## dltB (Teichoic acid D-alanyltransferase) in Staphylococcus aureus

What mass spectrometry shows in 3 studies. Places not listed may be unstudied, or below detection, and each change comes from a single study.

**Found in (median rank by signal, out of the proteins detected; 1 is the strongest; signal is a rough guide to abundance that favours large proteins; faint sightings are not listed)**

* cultured cells | rank 1300 of 1900 (1 study)

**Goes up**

* S. aureus Newman cultured in TSB; crizotinib (0.5x MIC, 1 h) vs untreated: 1.8x (n=3)

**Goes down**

* cells of Staphylococcus aureus USA300 LAC grown in TSB; 16 h vs 3 h of growth: 1.6x (n=4)